**Gallus gallus LMCD1 – Uncharacterized protein [E1BQR6]**

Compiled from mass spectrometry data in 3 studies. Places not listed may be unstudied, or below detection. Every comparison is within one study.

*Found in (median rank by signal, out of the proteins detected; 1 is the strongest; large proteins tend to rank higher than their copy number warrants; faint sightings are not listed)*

chondrogenic micromass culture	rank 750 of 5900 (1 study)
embryonic fibroblasts	rank 600 of 2300 (1 study)

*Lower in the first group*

chondrogenic micromass cultures from chicken embryonic limb bud chondroprogenitor cells | day 15 vs day 1 of chondrogenic culture | 3.2-fold (n=3)
chondrogenic micromass cultures from chicken embryonic limb bud chondroprogenitor cells | day 6 vs day 1 of chondrogenic culture | 4.2-fold (n=3)

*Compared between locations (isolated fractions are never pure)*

Gallus gallus embryo cells | migrasomes (collagen) vs cell body | 2.8-fold lower (n=3)
Gallus gallus embryo cells | migrasomes (trypsin) vs cell body | 3.3-fold lower (n=2)